## Cupriavidus metallidurans rpsS, Small ribosomal subunit protein uS19 [Q1LI41]

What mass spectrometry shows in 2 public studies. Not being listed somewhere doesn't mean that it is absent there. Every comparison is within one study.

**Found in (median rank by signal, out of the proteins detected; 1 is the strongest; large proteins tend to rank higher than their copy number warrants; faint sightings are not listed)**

* cultured cells — rank 590 of 1900 (2 studies, 480 to 700)

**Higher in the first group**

* copper (5 days) vs untreated — Cupriavidus metallidurans CH34 cells in mineral water — 2.4x (n=3)
* copper ions (4 days) vs untreated — Cupriavidus metallidurans CH34 cells in mineral water — 4.9x (n=3)